Mus musculus Helicase POLQ-like (Helq)

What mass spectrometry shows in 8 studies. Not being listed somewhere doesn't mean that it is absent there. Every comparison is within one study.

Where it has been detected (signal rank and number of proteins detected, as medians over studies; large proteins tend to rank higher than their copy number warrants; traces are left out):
gastrocnemius muscle | #1500 of 3800 (2 studies, 720 to 2400)
muscle | #1700 of 3500 (1 study)
round spermatids | #4700 of 7000 (1 study)

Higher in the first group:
LPS and IL-4 (24 h) vs naive — CD19+ B cells sorted from lymph nodes of adult C57BL/6 mice — 8.4-fold (n=3)
anti-CD40 + IL-4 (40 h) vs naive — B cells purified from lymph nodes of adult C57BL/6 mice — 20-fold (n=3)
anti-IgM (40 h) vs naive — B cells purified from lymph nodes of adult C57BL/6 mice — 11-fold (n=3)
anti-IgM + anti-CD40 (40 h) vs naive — B cells purified from lymph nodes of adult C57BL/6 mice — 9.9-fold (n=3)
anti-IgM + anti-CD40 + IL-4 (40 h) vs naive — B cells purified from lymph nodes of adult C57BL/6 mice — 19-fold (n=3)
anti-IgM + IL-4 (40 h) vs naive — B cells purified from lymph nodes of adult C57BL/6 mice — 21-fold (n=3)
untreated culture for 12 h vs 0 h — cultured early preimplantation embryos of mice — 3.5-fold (n=2)
Kdm5b knockout pool vs wild type — immortalized adult-derived mouse microglial (IMG) cells — 1.6-fold (n=3)
zygotene vs leptotene spermatocytes — sorted male germ cells from mouse testis — 7.2-fold (n=3)

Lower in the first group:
cycloheximide (9 h) vs untreated (9 h) — cultured early preimplantation embryos of mice — 3.9-fold (n=2)
MG132 (9 h) vs untreated (9 h) — cultured early preimplantation embryos of mice — 2.8-fold (n=2)

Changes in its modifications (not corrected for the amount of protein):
T30 phosphorylation (Q2VPA6): 72 h of epiblast-like cell induction vs untreated — mouse embryonic stem cells (E14TG2a) differentiated towards epiblast-like cells — 2.8-fold higher (n=4)
T40 phosphorylation (Q2VPA6): 72 h of epiblast-like cell induction vs untreated — mouse embryonic stem cells (E14TG2a) differentiated towards epiblast-like cells — quantified only in 72 h (n=4)